Title: Rattus norvegicus Calpain-3 (Capn3) [P16259]

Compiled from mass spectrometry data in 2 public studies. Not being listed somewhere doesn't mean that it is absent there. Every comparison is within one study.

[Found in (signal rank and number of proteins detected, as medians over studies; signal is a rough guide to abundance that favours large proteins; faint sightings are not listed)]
skeletal muscle  #780 of 2600 (2 studies, 570 to 1000)

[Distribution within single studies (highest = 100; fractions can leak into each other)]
skeletal muscle 100

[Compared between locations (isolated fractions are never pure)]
Rattus norvegicus | skeletal muscle vs heart | quantified only in muscle (n=8, technical repeats)
Rattus norvegicus | leg muscle vs kidney | quantified only in leg muscle (n=4)